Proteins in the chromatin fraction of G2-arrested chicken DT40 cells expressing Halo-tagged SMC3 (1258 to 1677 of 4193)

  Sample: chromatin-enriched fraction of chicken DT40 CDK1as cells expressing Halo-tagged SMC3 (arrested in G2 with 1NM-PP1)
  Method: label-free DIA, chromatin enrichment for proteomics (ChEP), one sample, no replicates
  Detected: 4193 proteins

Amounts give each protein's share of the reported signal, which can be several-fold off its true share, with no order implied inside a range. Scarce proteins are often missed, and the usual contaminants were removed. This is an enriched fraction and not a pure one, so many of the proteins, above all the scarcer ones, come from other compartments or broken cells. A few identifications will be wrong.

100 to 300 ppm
  AAK1 AP2 associated kinase 1 [A0A8V0Z2Z3]
  ADK Adenosine kinase [A0A8V0ZQ37]
  CDC42 Cell division control protein 42 homolog [Q90694]
  EIF3H Eukaryotic translation initiation factor 3 subunit H [Q5ZLE6]
  FNBP4 Formin binding protein 4 [A0A8V0ZE93]
  HERC2 HECT-type E3 ubiquitin transferase [A0A8V0XEM6]
  KMT2C [histone H3]-lysine(4) N-methyltransferase [A0A8V1AA15]
  MAPT Microtubule-associated protein [A0A8V1A2K7]
  MYL12A Myosin light chain 12B [A0A1L1RUU9]
  NCOA6 Nuclear receptor coactivator 6 [A0A8V0ZRM6]
  NR3C1 Glucocorticoid receptor [A0A1D5PRD7]
  PLCG2 1-phosphatidylinositol 4,5-bisphosphate phosphodiesterase gamma [A0A8V0XNI4]
  POLR3E RNA polymerase III subunit E [A0A8V0Z9L9]
  PSMD1 26S proteasome non-ATPase regulatory subunit 1 [Q5F418]
  RAI1 Retinoic acid induced 1 [A0A8V0Z8U7]
  RASSF2 Ras association domain family member 2 [A0A1D5NWM8]
  RNH1 Ribonuclease inhibitor [A0A8V1A8L5]
  RPL19 Ribosomal protein L19 [A0A8V0ZSH5]
  SBNO1 Strawberry notch homolog 1 [A0A8V1A4D5]
  TMEM209 Transmembrane protein 209 [A0A8V0XSX8]
  UBE2J1 E2 ubiquitin-conjugating enzyme [A0A8V0XGC1]
  UNG Uracil-DNA glycosylase [F1NJG2]
  USP39 ubiquitinyl hydrolase 1 [A0A8V0X2A6]
  YEATS2 YEATS domain containing 2 [A0A8V0ZZB1]
  YLPM1 YLP motif containing 1 [A0A8V0XWJ5]

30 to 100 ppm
  A0A8V0X2U1 RRM domain-containing protein
  A0A8V0XET2 Protein EMSY
  A0A8V0Y453 Uncharacterized protein
  A0A8V0Z3F8 Jupiter microtubule associated homolog 2
  AAR2 Protein AAR2 homolog [F1P5Y2]
  ACAP2 Arf-GAP with coiled-coil, ANK repeat and PH domain-containing protein 2 [Q5ZK62]
  ACAT1 acetyl-CoA C-acetyltransferase [A0A8V0XE68]
  ACO2 Aconitate hydratase, mitochondrial [Q5ZMW1]
  ACOT7 Acyl-CoA thioesterase 7 [A0A8V0ZAB8]
  ACSL3 long-chain-fatty-acid--CoA ligase [A0A8V1A6E8]
  ACTN4 Alpha-actinin-4 [A0A8V0Y5A6]
  ADSS1 Adenylosuccinate synthetase isozyme 1 [A0A8V0Z059]
  ADSS2 Adenylosuccinate synthetase isozyme 2 [Q5ZJL5]
  AK2 Adenylate kinase 2, mitochondrial [A0A8V0Z310]
  ANKRD44 Serine/threonine-protein phosphatase 6 regulatory ankyrin repeat subunit B [Q5F478]
  AP2A2 AP-2 complex subunit alpha [A0A1D5NV94]
  ARFGAP2 ADP-ribosylation factor GTPase-activating protein 2 [A0A1D5PQF9]
  ARIH1 RBR-type E3 ubiquitin transferase [A0A1D5PH50]
  ASCC2 Activating signal cointegrator 1 complex subunit 2 [A0A8V0X7H4]
  ASXL2 Putative Polycomb group protein ASXL2 [Q5ZM88]
  ATAD2 ATPase family AAA domain containing 2 [A0A8V0XR41]
  ATP2B4 Calcium-transporting ATPase [A0A1D5PJX0]
  ATXN3 Ataxin-3 [Q9W689]
  ATXN7 Ataxin 7 [E1C712]
  BCL9L BCL9 like [A0A8V1A080]
  BHMT2 Hcy-binding domain-containing protein [A0A8V0YI54]
  BOD1L1 Biorientation of chromosomes in cell division 1 like 1 [A0A8V0Y0I4]
  BPNT1 3'(2'),5'-bisphosphate nucleotidase 1 [A0A8V0YUH9]
  BPTF Bromodomain PHD finger transcription factor [A0A8V1AHH6]
  BRD3 Bromodomain containing 3 [E1C8U8]
  BRF1 B-related factor 1 [F1NQ85]
  BTF3L4 Transcription factor BTF3 homolog 4 [Q5ZJG3]
  C12orf10 MYG1 exonuclease [A0A8V0ZZL9]
  C1orf112 Chromosome 1 open reading frame 112 [A0A8V0YNH9]
  C5H14orf4 Interferon regulatory factor 2 binding protein like [A0A1D5NX91]
  C9orf78 Chromosome 9 open reading frame 78 [F1P4D4]
  CANX Calnexin [A0A8V0YS98]
  CAPRIN1 Cell cycle associated protein 1 [Q5XNV3]
  CAPZA1 F-actin-capping protein subunit alpha-1 [P13127]
  CARD11 Caspase recruitment domain family member 11 [A0A8V0Z051]
  CCDC59 Coiled-coil domain containing 59 [A0A8V0Y7S2]
  CDK2AP1 Cyclin dependent kinase 2 associated protein 1 [A0A8V1A4P6]
  CENPC Centromere protein C [A0A8V0XE50]
  CENPI Centromere protein I [Q8AYS7]
  CENPU Centromere protein U [A0A8V0XZK8]
  CFAP20 Cilia- and flagella-associated protein 20 [Q5ZHP3]
  CHCHD2 Coiled-coil-helix-coiled-coil-helix domain containing 2 [A0A8V1AJS4]
  CHD7 Chromodomain-helicase-DNA-binding protein 7 [Q06A37]
  CHMP4B Charged multivesicular body protein 4b [Q5ZHP5]
  CHORDC1 Cysteine and histidine-rich domain-containing protein 1 [Q5ZML4]
  CHTF18 Chromosome transmission fidelity factor 18 [A0A8V0Z6W8]
  CIR1 Corepressor interacting with RBPJ 1 [Q5ZI03]
  CKAP2 Cytoskeleton associated protein 2 [A0A8V0XFY2]
  CLK2 dual-specificity kinase [Q5ZJ82]
  CNDP2 Cytosolic non-specific dipeptidase [A0A8V0X7J6]
  CNOT1 CCR4-NOT transcription complex subunit 1 [A0A8V0ZE30]
  CNOT10 CCR4-NOT transcription complex subunit 10 [Q5ZIW2]
  COPB1 Coatomer subunit beta [Q5ZIA5]
  COX5A Cytochrome c oxidase subunit 5A, mitochondrial [A0A8V0ZU95]
  CS Citrate synthase [A0A8V1A0Y3]
  CSNK1A1 Casein kinase I isoform alpha [P67962]
  CSNK2B Casein kinase II subunit beta [P67869]
  CTNND1 Catenin delta 1 [A0A3Q2U1A5]
  CWC25 CWC25 spliceosome associated protein homolog [E1BYR4]
  CYP51A1 Lanosterol 14-alpha demethylase [A0A8V0XK18]
  DBT Dihydrolipoamide acetyltransferase component of pyruvate dehydrogenase complex [A0A8V1A234]
  DCAF15 DDB1 and CUL4 associated factor 15 [A0A8V0XIC6]
  DCTN1 Dynactin subunit 1 [A0A8V0XP42]
  DDOST Dolichyl-diphosphooligosaccharide--protein glycosyltransferase 48 kDa subunit [A0A8V0ZI24]
  DDX20 DEAD-box helicase 20 [F1P5C0]
  DFFA DNA fragmentation factor subunit alpha [A0A8V0YXQ9]
  DIP2B Disco interacting protein 2 homolog B [A0A3Q2U035]
  DIS3L2 DIS3-like exonuclease 2 [A0A8V0Z2M1]
  DMAP1 DNA methyltransferase 1 associated protein 1 [A0A8V1AAZ2]
  DNAJC17 DnaJ heat shock protein family (Hsp40) member C17 [A0A8V0ZV47]
  DNM1 dynamin GTPase [A0A8V1ACG4]
  DNM3 dynamin GTPase [A0A8V0YTL7]
  DOK1 Docking protein 1 [A0A1D5PZ39]
  DUS2 Dihydrouridine synthase 2 [A0A8V1A9P1]
  DYNLL2 Dynein light chain LC8-type 2 [A0A8V1AGI0]
  DYNLRB1 Dynein light chain roadblock [A0A8V0ZTZ2]
  EIF3F Eukaryotic translation initiation factor 3 subunit F [A0A8V0ZBR5]
  EIF3M Eukaryotic translation initiation factor 3 subunit M [Q5ZJ64]
  EIF5 Eukaryotic translation initiation factor 5 [Q5ZIE0]
  EIF5B Eukaryotic translation initiation factor 5B [A0A8V0YTY9]
  ELF2 E74 like ETS transcription factor 2 [E1C717]
  ELMO1 Engulfment and cell motility 1 [A0A8V0YZ47]
  EP300 histone acetyltransferase [A0A8V0YJ98]
  EPS15 Epidermal growth factor receptor pathway substrate 15 [A0A8V0ZYI9]
  ERCC4 ERCC excision repair 4, endonuclease catalytic subunit [A0A8V0ZKQ1]
  ESD S-formylglutathione hydrolase [A0A8V0XAV4]
  ETFA Electron transfer flavoprotein subunit alpha [A0A8V1A376]
  ETS1 Transforming protein p54/c-ets-1 [P13474]
  EXOC4 Exocyst complex component Sec8 [A0A8V0XRT2]
  EXOSC1 Exosome component 1 [A0A8V0ZFF0]
  EXOSC2 Exosome component 2 [A0A1L1RZU7]
  EXOSC5 Exosome component 5 [A0A8V0XXJ3]
  EXOSC9 Exosome complex component RRP45 [Q6B7Z6]
  FAM120C Family with sequence similarity 120A [A0A8V1AA09]
  FANCI Fanconi anemia complementation group I [A0A8V0YNA7]
  FARSB Phenylalanine--tRNA ligase beta subunit [Q5ZJ61]
  FIGNL1 Fidgetin-like protein 1 [A0A8V0X8J6]
  FLNB Filamin B [A0A1D5NYG3]
  FMNL1 Formin like 1 [A0A8V0ZV84]
  FOXK2 Forkhead box K2 [A0A8V1ANS6]
  FOXP1 Forkhead box protein P1 [Q58NQ4]
  GABPA GA binding protein transcription factor alpha subunit [Q5ZJ46]
  GANC Glucosidase alpha, neutral C [A0A8V0Z9N2]
  GLTSCR2 Ribosome biogenesis protein NOP53 [A0A8V0Y4X1]
  GMIP GEM interacting protein [A0A3Q2U6L6]
  GOT2 Aspartate aminotransferase, mitochondrial [P00508]
  GPI Glucose-6-phosphate isomerase [A0A8V0XXA9]
  GPS1 G protein pathway suppressor 1 [A0A8V1AFR4]
  GSPT2 Eukaryotic peptide chain release factor GTP-binding subunit [A0A1D5PYQ3]
  GSTO2 Glutathione S-transferase omega [A0A8V0ZJE0]
  GTF2H2 General transcription factor IIH subunit [E1C9E6]
  GTSE1 G2 and S-phase expressed 1 [A0A8V0Y554]
  H3-IX Histone H3.3 [P84247]
  HADHA enoyl-CoA hydratase [A0A8V0YB61]
  HADHB Trifunctional enzyme subunit beta, mitochondrial [A0A8V0YB71]
  HDAC2 Histone deacetylase 2 [P56519]
  HMGCR 3-hydroxy-3-methylglutaryl coenzyme A reductase [A0A8V0Y352]
  HMGXB4 HMG-box containing 4 [A0A8V0YTE7]
  HNRNPUL1 Heterogeneous nuclear ribonucleoprotein U like 1 [A0A8V0Y631]
  HSPE1 10 kDa heat shock protein, mitochondrial [A0A8V0YR61]
  IARS isoleucine--tRNA ligase [A0A8V1AAK5]
  IDH3A Isocitrate dehydrogenase [A0A8V1A4J0]
  ILF2 Interleukin enhancer binding factor 2 [A0A8V1A7Y0]
  INTS1 Integrator complex subunit 1 [A0A8V0Z496]
  INTS3 Integrator complex subunit 3 [A0A8V1AI04]
  INTS7 Integrator complex subunit 7 [Q5ZL91]
  IPO13 Importin-13 [A0A8V0ZJC1]
  IPO5 Importin 5 [A0A8V0XP15]
  IPO7 Importin 7 [A0A8V0ZGU8]
  IPO9 Importin 9 [F1NRZ6]
  IQGAP3 IQ motif containing GTPase activating protein 1 [A0A8V0WZC4]
  IRF8 Interferon regulatory factor 8 [Q90871]
  IWS1 Interacts with SUPT6H, CTD assembly factor 1 [E1BRQ9]
  KANSL1 KAT8 regulatory NSL complex subunit 1 [A0A3Q2UI25]
  KAT6A Histone acetyltransferase [A0A8V0Z594]
  KDM4A [histone H3]-trimethyl-L-lysine(9) demethylase [E1C6D5]
  KDM4B [histone H3]-trimethyl-L-lysine(9) demethylase [A0A8V1A3I8]
  KHDC4 KH homology domain-containing protein 4 [Q5ZL54]
  KIF11 Kinesin family member 11 [A0A8V0ZCA0]
  KIF2A Kinesin-like protein [A0A1D5PBU5]
  KIF3B Kinesin-like protein [Q5F423]
  KMT2D [histone H3]-lysine(4) N-methyltransferase [A0A8V0ZTY1]
  KPNA3 Importin subunit alpha [A0A8V0XN87]
  KPNA6 Importin subunit alpha [A0A8V0YV14]
  L3MBTL2 Lethal(3)malignant brain tumor-like protein 2 [A0A8V0YAU5]
  LAS1L LAS1 like ribosome biogenesis factor [A0A8V0YSK4]
  LOC101748706 DNA helicase [A0A8V0XX13]
  LOC107050662 Proteasome 26S subunit, non-ATPase 8 [A0A8V0Y2J6]
  LOC107050721 Chromodomain helicase DNA binding protein 3 [A0A8V0X6P8]
  LOC107050768 Histone-lysine N-methyltransferase SETD1A [A0A8V0X702]
  LOC107055505 RBP2 ligase [A0A8V0YIP6]
  LOC112532140 Gag polyprotein [A0A8V0YNX6]
  LOC419333 FH2 domain-containing protein [A0A8V0YTC8]
  LOC420374 Uncharacterized protein [A0A8V1AFN9]
  LOC424109 Alpha-aspartyl dipeptidase [A0A8V0ZLS7]
  LOC776173 Arf-GAP with coiled-coil, ANK repeat and PH domain-containing protein [A0A8V0XEN4]
  LOC776719 H(+)-transporting two-sector ATPase [A0A8V1AAC8]
  LONP1 Lon protease homolog, mitochondrial [A0A1D5NYJ2]
  LRRC47 Leucine rich repeat containing 47 [A0A8V0ZJ00]
  LRRC59 Leucine-rich repeat-containing protein 59 [Q5F334]
  LUC7L LUC7 like [A0A8V0Z0F5]
  LUZP1 Leucine zipper protein 1 [A0A8V0YPS1]
  LYPLAL1 palmitoyl-protein hydrolase [A0A8V0Z1P7]
  MAP2K2 Dual specificity mitogen-activated protein kinase kinase 2 [A0A8V1AAM3]
  MAPRE1 Microtubule-associated protein RP/EB family member 1 [Q5ZLC7]
  MBIP MAP3K12 binding inhibitory protein 1 [A0A8V0XDJ2]
  MED17 Mediator of RNA polymerase II transcription subunit 17 [F1NY10]
  MED26 Mediator of RNA polymerase II transcription subunit 26 [A0A8V1AK99]
  MED27 Mediator complex subunit 27 [A0A8V1AGC1]
  MEF2A Myocyte enhancer factor 2A [A0A3Q2U575]
  METAP2 Methionine aminopeptidase 2 [A0A8V0YJE7]
  MGEA5 Meningioma expressed antigen 5 (hyaluronidase) [F1NU68]
  MIS18BP1 MIS18 binding protein 1 [A0A8V0Z4U5]
  MLLT10 MLLT10 histone lysine methyltransferase DOT1L cofactor [A0A8V0XNN6]
  MPP1 55 kDa erythrocyte membrane protein [Q5ZJ00]
  MSANTD2 Myb/SANT-like DNA-binding domain-containing protein 2 [Q5ZHX5]
  MSH3 DNA mismatch repair protein [A0A8V0XSB3]
  MTDH Metadherin [A0A8V0YA02]
  MTHFD1L formate--tetrahydrofolate ligase [A0A8V0XSP4]
  MYC Myc proto-oncogene protein [P01109]
  MYCBP MYC binding protein [A0A8V0YT59]
  NACA Nascent polypeptide-associated complex alpha subunit [A0A8V0ZWP4]
  NAE1 NEDD8-activating enzyme E1 regulatory subunit [Q5ZIE6]
  NAP1L1 Nucleosome assembly protein 1 like 1 [E1BZS2]
  NAPG Gamma-soluble NSF attachment protein [E1BWS2]
  NBN Nibrin [A0A8V0YA70]
  NCAPD3 Condensin-2 complex subunit D3 [A0A8V1A9M5]
  NCAPG2 Non-SMC condensin II complex subunit G2 [A0A8V0ZVW2]
  NCAPH2 Condensin-2 complex subunit H2 [A0A8V0XLC3]
  NCOA2 Nuclear receptor coactivator [A0A8V0XK21]
  NDC1 Nucleoporin NDC1 [A0A8V1A6U4]
  NDC80 Kinetochore protein NDC80 homolog [Q76I89]
  NDE1 Nuclear distribution protein nudE homolog 1 [Q5ZMC9]
  NECAP2 NECAP endocytosis associated 2 [A0A8V0ZDW5]
  NELFB Negative elongation factor complex member B [Q5ZLK9]
  NEMP1 Nuclear envelope integral membrane protein 1 [A0A8V1A9X4]
  NME7 NME/NM23 family member 7 [A0A8V0XQQ4]
  NOL11 Nucleolar protein 11 [Q5ZL79]
  NOL7 Nucleolar protein 7 [A0A8V0Y1T2]
  NOM1 Nucleolar protein with MIF4G domain 1 [A0A8V1A366]
  NPEPL1 Aminopeptidase like 1 [F1NSZ4]
  NR2C1 Nuclear receptor subfamily 2, group C, member 1 [A0A1D5P5I7]
  NSD1 Nuclear receptor binding SET domain protein 1 [A0A8V0Y2K5]
  NSF Vesicle-fusing ATPase [A0A8V1ACD8]
  NSFL1C NSFL1 cofactor p47 [Q5ZK10]
  NSRP1 Nuclear speckle splicing regulatory protein 1 [A0A8V1ANF7]
  NT5C3B 7-methylguanosine phosphate-specific 5'-nucleotidase [Q5ZKF6]
  NUB1 Negative regulator of ubiquitin like proteins 1 [E1BZ00]
  NUDCD3 NudC domain containing 3 [A0A8V0Z8F9]
  NUDT21 Cleavage and polyadenylation specificity factor subunit 5 [A0A8V0ZZL5]
  NUFIP1 NUFIP1, FMR1 interacting protein 1 [A0A8V0XJE8]
  NUP37 Nucleoporin 37 [A0A8V0YCU0]
  NUP58 Nucleoporin 58 [Q5ZKL1]
  NUP62 Nucleoporin 62 [A0A8V0YP00]
  NVL Nuclear VCP-like [A0A8V0YYD7]
  OGDH 2-oxoglutarate dehydrogenase complex component E1 [A0A8V0Z707]
  ORC2 Origin recognition complex subunit 2 [A0A8V1A2E8]
  ORC3 Origin recognition complex subunit 3 [A0A8V0XEB0]
  P4HA1 Prolyl 4-hydroxylase subunit alpha-1 [A0A8V0ZHL9]
  P4HB Protein disulfide-isomerase [P09102]
  P53478 Actin, cytoplasmic type 5
  PAFAH1B1 Lissencephaly-1 homolog [Q9PTR5]
  PALD1 Paladin [Q8JHZ8]
  PAPOLB Poly(A) polymerase [A0A8V0YUZ1]
  PAX5 Paired box 5 [A0A8V0XA07]
  PAXBP1 PAX3 and PAX7 binding protein 1 [A0A8V0Y5P8]
  PBDC1 Polysaccharide biosynthesis domain-containing protein [A0A8V0ZDK8]
  PCM1 Pericentriolar material 1 [A0A8V0YV05]
  PDCD2 Programmed cell death 2 [A0A8V0XPX5]
  PDCD6IP Programmed cell death 6 interacting protein [Q5ZJ70]
  PDLIM7 PDZ and LIM domain protein 7 [A0A8V0Y8I1]
  PEBP1 Phosphatidylethanolamine-binding protein 1 [A0A8V0ZTA5]
  PEF1 Peflin [A0A1D5P4Z5]
  PFDN5 Prefoldin subunit 5 [A0A1D5NXK7]
  PHB1 Prohibitin 1 [P84173]
  PHB2 Prohibitin-2 [Q5ZMN3]
  PHF20L1 PHD finger protein 20-like protein 1 [A0A8V0Y6J4]
  PHPT1L 14 kDa phosphohistidine phosphatase [A0A3Q3AHU9]
  PIK3AP1 Phosphoinositide 3-kinase adapter protein 1 [Q9DDT2]
  PINX1 PIN2 (TERF1) interacting telomerase inhibitor 1 [A0A8V0YA09]
  PIP4K2A Phosphatidylinositol 5-phosphate 4-kinase type-2 alpha [Q5F356]
  PLAA Phospholipase A2 activating protein [A0A8V0XVG5]
  PNO1 RNA-binding protein PNO1 [Q5F414]
  POLR1E RNA polymerase I subunit E [A0A8V0X9P2]
  POLR2I RNA polymerase II subunit I [A0A8V0XDJ8]
  POLR3A DNA-directed RNA polymerase subunit [A0A8V0Z8N2]
  POM121C Uncharacterized protein [A0A8V1AKQ9]
  POP5 POP5 homolog, ribonuclease P/MRP subunit [A0A8V0ZTA7]
  POU2AF1 POU class 2 homeobox associating factor 1 [A0A8V1A0L2]
  PPCS Phosphopantothenoylcysteine synthetase [A0A3Q2UEL1]
  PPIB Peptidyl-prolyl cis-trans isomerase B [P24367]
  PPIH Peptidyl-prolyl cis-trans isomerase [A0A8V0Z1Z7]
  PPIL2 RING-type E3 ubiquitin transferase [A0A8V0ZS62]
  PPIL4 Peptidyl-prolyl cis-trans isomerase [A0A8V0XUB5]
  PPP1CC Serine/threonine-protein phosphatase [A0A8V0ZYK3]
  PRKAR1A cAMP-dependent protein kinase type I-alpha regulatory subunit [Q5ZM91]
  PRKAR2A cAMP-dependent protein kinase type II-alpha regulatory subunit [A0A8V0Z8R3]
  PRKCB Protein kinase C [A0A1D5PUY5]
  PSAT1 Phosphoserine aminotransferase [A0A8V0YSF7]
  PSMA3 Proteasome subunit alpha type [Q5ZLI2]
  PSMA6 Proteasome subunit alpha type [A0A8V0XRD5]
  PSMC6 Proteasome 26S subunit, ATPase 6 [A0A1L1RP66]
  PSMD12 Proteasome 26S subunit, non-ATPase 12 [F1NPQ0]
  PSMD14 Proteasome 26S subunit, non-ATPase 14 [E1C6N0]
  PTPN12 protein-tyrosine-phosphatase [A0A8V0YAF3]
  QARS glutamine--tRNA ligase [A0A8V0ZF10]
  RAB1B Ras-related protein Rab-1A [A0A1D5PE33]
  RAB7A RAB7A, member RAS oncogene family [E1C0F3]
  RAB8B Ras-related protein Rab-8B [A0A8V0ZXW3]
  RABIF RAB interacting factor [A0A8V0ZZX9]
  RAC1 Ras-related C3 botulinum toxin substrate 1 [A0A8V0Z8U4]
  RAD51A DNA repair protein RAD51 homolog 1 [P37383]
  RANBP1 RAN binding protein 1 [A0A8V0Z8Z7]
  RAPGEF6 Rap guanine nucleotide exchange factor 2 [A0A8V0YWD7]
  RBBP5 RB binding protein 5, histone lysine methyltransferase complex subunit [Q5ZLX3]
  RBM15B RNA binding motif protein 15B [A0A8V1A818]
  RBM24 RNA-binding protein 24 [Q5ZMA3]
  RCOR1 REST corepressor 1 [A0A8V0YYD9]
  REXO1 RNA exonuclease 1 homolog [A0A8V1AIJ8]
  RIPK1 Receptor interacting serine/threonine kinase 1 [Q5F3U2]
  RLF RLF zinc finger [A0A8V0YP65]
  RP9 Retinitis pigmentosa 9 protein [A0A8V0Z3H3]
  RPF1 Ribosome production factor 1 [A0A8V0ZMJ4]
  RPL27 Large ribosomal subunit protein eL27 [P61355]
  RPL29 60S ribosomal protein L29 [A0A1L1RNZ2]
  RPL31 Large ribosomal subunit protein eL31 [A0A1L1RT94]
  RPL36 Large ribosomal subunit protein eL36 [Q98TF6]
  RPL37A Large ribosomal subunit protein eL43 [P32046]
  RPLP1 Large ribosomal subunit protein P1 [P18660]
  RPS10 Ribosomal protein S10 [E1C4N0]
  RPS6KA3 Ribosomal protein S6 kinase [A0A1D5NWT4]
  RPS6KA5 Ribosomal protein S6 kinase alpha-5 [Q5F3L1]
  RPUSD2 Pseudouridine synthase [A0A8V0ZYZ4]
  RRM2 Ribonucleoside-diphosphate reductase subunit M2 [E1BXP4]
  RSBN1L Round spermatid basic protein 1 like [A0A8V0Y5U2]
  RSRC1 Arginine and serine rich coiled-coil 1 [A0A8V0XA21]
  RTCA RNA 3'-terminal phosphate cyclase [A0A8V0ZP45]
  RTRAF RNA transcription, translation and transport factor protein [A0A8V0Z4D7]
  RUNX1 Runt-related transcription factor [A0A3Q2TTQ9]
  SACM1L Phosphatidylinositol-3-phosphatase SAC1 [A0A8V0Z8V8]
  SBDS Ribosome maturation protein SBDS [Q5ZIY4]
  SCAF11 SR-related CTD associated factor 11 [A0A8V0YU33]
  SCAF8 SR-related CTD associated factor 8 [A0A8V0XSV1]
  SCFD2 Sec1 family domain containing 2 [A0A1D5NZ00]
  SCLY Selenocysteine lyase [A0A8V1A7S2]
  SDE2 Replication stress response regulator SDE2 [A0A8V0YV06]
  SDHA Succinate dehydrogenase [ubiquinone] flavoprotein subunit, mitochondrial [A0A8V0XRG9]
  SEPTIN2 Septin [A0A8V1A0E1]
  SETD2 SET domain containing 2, histone lysine methyltransferase [A0A8V1ABI1]
  SETD6 N-lysine methyltransferase SETD6 [Q5ZK17]
  SINHCAF SIN3-HDAC complex-associated factor [Q5ZJV7]
  SKP1 S-phase kinase-associated protein 1 [Q5ZKF5]
  SKP2 S-phase kinase associated protein 2 [F7BEK8]
  SMG6 Telomerase-binding protein EST1A [A0A8V1AM23]
  SMPD4 Sphingomyelin phosphodiesterase 4 [A0A8V1A0L9]
  SNIP1 Smad nuclear interacting protein 1 [A0A8V0YWQ4]
  SNRPF Sm protein F [A0A1L1RSB5]
  SPAST Spastin [Q5ZK92]
  Spc24
  SPDL1 Protein Spindly [A0A8V0Y6K7]
  SREK1 Splicing regulatory glutamic acid and lysine rich protein 1 [A0A8V0Y813]
  SRPK1 non-specific serine/threonine protein kinase [A0A8V1A1P3]
  STAT4 Signal transducer and activator of transcription [A0A1D5PNV3]
  STK4 Serine/threonine-protein kinase 4 [A0A8V0ZD60]
  SUGP1 SURP and G-patch domain containing 1 [A0A8V1AGU6]
  SYF2 Pre-mRNA-splicing factor SYF2 [A0A8V0YV61]
  TACC3 Transforming acidic coiled-coil containing protein 3 [A0A8V0YWT0]
  TAF12 Transcription initiation factor TFIID subunit 12 [A0A8V0YTS2]
  TAF4 TATA-box binding protein associated factor 4 [E1BXA9]
  TAF5L TATA-box binding protein associated factor 5 like [E1C8E9]
  TALDO1 Transaldolase [A0A1D5PC23]
  TBCA Tubulin-specific chaperone A [P80585]
  TCEB1 Elongin-C [Q5ZJT7]
  TERF2 Telomeric repeat binding factor 2 [A0A8V0XZ26]
  TEX30 Testis expressed 30 [A0A8V0XU72]
  TFAM Transcription factor A, mitochondrial [A0A8V0XZX8]
  THUMPD1 THUMP domain containing 1 [A0A8V0Z4E4]
  TMA16 Translation machinery-associated protein 16 [E1BVH6]
  TMF1 TATA element modulatory factor 1 [A0A8V0ZBG5]
  TMOD2 Tropomodulin 2 [A0A1D5PW62]
  TRAM Translocating chain-associated membrane protein [Q8AXQ0]
  TRIM7.2 Tripartite motif containing 7.2 [A0A8V0X6T5]
  TRMT10A tRNA methyltransferase 10 homolog A [A0A8V0XDS9]
  TRNT1 tRNA nucleotidyl transferase 1 [A0A1D5P668]
  TSSC4 U5 small nuclear ribonucleoprotein TSSC4 [A0A8V0ZR81]
  TTK TTK protein kinase [A0A8V0XCY6]
  TWISTNB DNA-directed RNA polymerase subunit [A0A8V0XI01]
  TXN Thioredoxin [P08629]
  TXNDC5 protein disulfide-isomerase [A0A8V0Y726]
  UAP1L1 UDP-N-acetylglucosamine pyrophosphorylase 1 like 1 [A0A8V1AFW1]
  UBE2E1 Ubiquitin conjugating enzyme E2 E1 [A0A8V0X324]
  UBE2M Ubiquitin conjugating enzyme E2 M [A0A8V0XGX9]
  UBE2N Ubiquitin conjugating enzyme E2 N [A0A8V0YL56]
  UBE2V1 Ubiquitin-conjugating enzyme E2 variant 1 [Q90879]
  UBE3A Ubiquitin-protein ligase E3A [A0A8V0YL05]
  UHRF2 E3 ubiquitin-protein ligase UHRF [A0A8V0YPN2]
  ULK3 Serine/threonine-protein kinase ULK3 [A0A8V0ZTC0]
  UMPS Uridine 5'-monophosphate synthase [A0A8V0ZCP5]
  UPRT Uracil phosphoribosyltransferase homolog [Q5ZIJ8]
  URB2 URB2 ribosome biogenesis homolog [A0A8V0Y6N4]
  USP15 Ubiquitin carboxyl-terminal hydrolase 15 [A0A8V0YAP8]
  USP19 ubiquitinyl hydrolase 1 [A0A8V0ZMH9]
  USP3 Ubiquitin carboxyl-terminal hydrolase [A0A8V1A1U7]
  USP48 Ubiquitin carboxyl-terminal hydrolase 48 [A0A8V0Z501]
  VPS45 Vacuolar protein sorting 45 homolog [A0A8V1AGN0]
  WAC WW domain containing adaptor with coiled-coil [A0A8V0XFA4]
  WARS Tryptophan--tRNA ligase, cytoplasmic [E1C2Z5]
  WBP4 WW domain binding protein 4 [A0A8V0XCG8]
  WDFY4 WDFY family member 4 [A0A8V0Z5Y1]
  WDR4 WD repeat domain 4 [A0A8V0Y3X8]
  WDR44 WD repeat-containing protein 44 [A0A8V0YV63]
  WRAP53 Telomerase Cajal body protein 1 [A0A8V0X313]
  XPA XPA, DNA damage recognition and repair factor [A0A8V0Y479]
  XPO7 Exportin-7 [Q5ZLT0]
  XRCC4 X-ray repair cross complementing 4 [F1NDC0]
  XRCC6 X-ray repair cross complementing 6 [A0A8V0Y1U0]
  YARS1 Tyrosine--tRNA ligase, cytoplasmic [Q5ZJ08]
  YBX1 Y-box-binding protein 1 [Q06066]
  ZBTB21 Zinc finger and BTB domain containing 21 [A0A8V0Y7J4]
  ZCCHC7 Zinc finger CCHC domain-containing protein 7 [A0A8V0X767]
  ZFC3H1 Zinc finger C3H1-type containing [A0A8V0YAQ2]
  ZFP91 ZFP91 zinc finger protein, atypical E3 ubiquitin ligase [A0A8V1A7S4]
  ZNF277 Zinc finger protein 277 [A0A8V0XAA2]
  ZNF280D Zinc finger protein 280D [A0A1D5NX23]
  ZNF384 Zinc finger protein 384 [Q5ZM27]
  ZNF407 Zinc finger protein 407 [A0A8V0XA53]
  ZNF512B C2H2-type domain-containing protein [A0A8V1A479]
  ZNF644 Zinc finger protein 644 [A0A3Q2U571]
  ZRSR2 Zinc finger (CCCH type), RNA-binding motif and serine/arginine rich 2 [V9GWB4]
  ZW10 Zw10 kinetochore protein [A0A8V1A1R7]